# GAAGSD (P-type domain-containing protein), Gallus gallus

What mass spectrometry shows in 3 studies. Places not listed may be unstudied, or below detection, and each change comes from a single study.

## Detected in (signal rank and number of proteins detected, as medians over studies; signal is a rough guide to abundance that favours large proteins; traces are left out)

* bursa of Fabricius (Gallus gallus with Reticuloendotheliosis virus); rank 2100 of 5600 (1 study)
* chondrogenic micromass culture; rank 4000 of 5900 (1 study)

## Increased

* chondrogenic micromass cultures from chicken embryonic limb bud chondroprogenitor cells; day 15 vs day 1 of chondrogenic culture: 7.4-fold (n=3)
* chondrogenic micromass cultures from chicken embryonic limb bud chondroprogenitor cells; day 6 vs day 1 of chondrogenic culture: 5.1-fold (n=3)

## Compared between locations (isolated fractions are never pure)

* Gallus gallus embryo cells; migrasomes (collagen) vs cell body: 2.1-fold higher (n=3)
* Gallus gallus embryo cells; migrasomes (trypsin) vs cell body: 2.1-fold higher (n=2)